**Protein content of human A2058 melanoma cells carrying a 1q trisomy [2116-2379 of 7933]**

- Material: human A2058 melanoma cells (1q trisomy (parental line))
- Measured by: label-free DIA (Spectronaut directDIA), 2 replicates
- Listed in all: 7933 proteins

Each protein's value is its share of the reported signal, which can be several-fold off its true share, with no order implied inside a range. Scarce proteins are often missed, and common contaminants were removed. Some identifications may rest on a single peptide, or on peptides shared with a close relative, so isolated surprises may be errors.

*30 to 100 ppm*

- ABCF3
- ABI1
- ACBD3
- ACOT9
- ADISSP
- ADPRS
- AGFG1
- AHNAK2
- AKR1A1
- ALG5
- ALG8
- ANKRD17
- AP3M1
- ARFGAP1
- ARMC6
- C12orf57
- C8orf33
- C8orf82
- CARS2
- CCDC124
- CD47
- CD63
- CDC40
- CEBPZ
- CERS2
- CHMP2A
- CHTOP
- CLINT1
- CLPTM1L
- CMBL
- CPSF1
- CPSF3
- CRTAP
- CTH
- CTR9
- CUL2
- CWF19L1
- CYP4F2
- DAG1
- DCK
- DCT
- DCUN1D1
- DDR2
- DDX50
- DHCR7
- DHFR
- DHX16
- DHX36
- DNAJB4
- DNAJC2
- DNAJC9
- DNPH1
- DUSP12
- EBP
- ECH1
- EEA1
- EHD1
- EHD3
- EIF2D
- EIPR1
- ELP3
- EMC6
- EMC7
- ERO1B
- EXOC2
- EXOC3
- EXOSC2
- EXOSC9
- FAM91A1
- FAM98A
- FASTKD2
- FERMT1
- FHOD1
- FKBP8
- G6PC3
- GADD45GIP1
- GBF1
- GDPGP1
- GMDS
- GMPPA
- GNA11
- GNE
- GOLT1B
- GPX1
- GPX8
- GTF2A1
- GTF2A2
- GTF3C2
- GZF1
- HARS2
- HDGFL3
- HEATR3
- HEXIM1
- HINT2
- HIP1
- HNRNPH2
- HTATSF1
- HTT
- IK
- IMP4
- INPP5F
- INPPL1
- ISG20L2
- IST1
- ITPR1
- IWS1
- JTB
- KHDRBS3
- KLC4
- KRAS
- LEMD2
- LMAN1
- LNPEP
- LYSMD1
- MAGEA4
- MAP7D1
- MAPK3
- MBNL1
- METTL16
- MIPEP
- MMS19
- MOB4
- MRM3
- MRPL11
- MRPL13
- MRPL14
- MRPL16
- MRPL20
- MRPL4
- MRPL58
- MRPS17
- MRPS26
- MRPS31
- MRPS5
- MRPS9
- MSI2
- MSTO1
- MT1X
- MTA1
- MTX2
- NAA25
- NAT10
- NCAPH
- NDUFA11
- NDUFAF3
- NDUFAF4
- NDUFC2
- NDUFV1
- NELFB
- NEU1
- NFU1
- NHSL1
- NIFK
- NKRF
- NOL9
- NOP16
- NRBP1
- NRDC
- NRP2
- NVL
- P3H3
- PAGE5
- PC
- PCDHB10/PCDHB9
- PCYOX1
- PDCL3
- PDF
- PEG10
- PELO
- PFDN4
- PLA2G4A
- PLCB3
- PLSCR1
- PNO1
- PODXL
- POLD1
- POLE
- POLR1B
- PPIH
- PPP6C
- PRP4K
- PRRC1
- PTCD2
- PTPN1
- PURB
- PWP2
- PYM1
- RAB27A
- RAB3GAP1
- RAB9A
- RABGGTA
- RABGGTB
- RBM15
- RBM17
- RBX1
- RIPK1
- RNASEH2A
- RNASEH2C
- RNF114
- RPL36AL
- RPS6KA5
- RPS6KB1
- SACM1L
- SBNO1
- SCARB1
- SDHC
- SEC16A
- SFXN3
- SH3BGRL
- SHTN1
- SLC16A1
- SLC16A3
- SLK
- SMAD2
- SMARCA1
- SNRPC
- SPECC1
- SRPK2
- SRSF5
- ST3GAL4
- SUPT6H
- SUPV3L1
- SYAP1
- SYNGR1
- SYNM
- TAX1BP3
- TBC1D15
- TBCB
- TBL2
- TBL3
- TCAF1
- THOC6
- THUMPD1
- TIMM10
- TMA7
- TMED7
- TMX4
- TOLLIP
- TOM1
- TOMM5
- TRIP10
- TSSC4
- TTYH3
- UBE2E1
- UBE2H
- UBE2Q1
- UCHL3
- UFL1
- USP9X
- UTP25
- UTP4
- VPS11
- VPS18
- VPS45
- VWA8
- WDR12
- WDR3
- WDR33
- WDR91
- XPOT
- YARS2
- YIPF4
- YRDC
- ZC3H11A